**Pctp – Phosphatidylcholine transfer protein, Rattus norvegicus**

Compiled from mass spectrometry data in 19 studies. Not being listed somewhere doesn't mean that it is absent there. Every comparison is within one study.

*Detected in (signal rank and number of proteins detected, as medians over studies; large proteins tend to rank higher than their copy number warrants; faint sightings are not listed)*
* spermatids; #550 of 4200 (1 study)
* spermatocytes; #670 of 4300 (1 study)
* testis; #1400 of 3000 (4 studies, 1400 to 2200)
* liver; #1800 of 3400 (8 studies, middle half 1600 to 2100)
* Sertoli cells; #2300 of 4400 (1 study)
* kidney; #3000 of 6200 (4 studies, 760 to 4600)
* spinal cord; #3500 of 7100 (1 study)
* INS-1E cells; #4300 of 10000 (1 study)
* neurointermediate lobe of pituitary; #3900 of 7800 (1 study)
* NR8383 cells; #3900 of 6000 (1 study)
* primitive heart tube; #4400 of 7100 (1 study)
* heart primordium; #4400 of 7200 (1 study)

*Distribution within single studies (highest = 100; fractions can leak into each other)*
* testis 100, kidney 27, lung 18
* fractions of INS-1E cells: cytoplasm 100, whole 40, nucleus 7, membranes 3

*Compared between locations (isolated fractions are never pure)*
* cytoplasm vs total lysate, in Rattus norvegicus INS-1E cells: 1.7x higher (n=3)
* membrane fraction vs total lysate, in Rattus norvegicus INS-1E cells: 13x lower (n=3)
* nucleus vs total lysate, in Rattus norvegicus INS-1E cells: 5.8x lower (n=3)
* testis vs kidney, in Rattus norvegicus: 3.8x higher (n=4)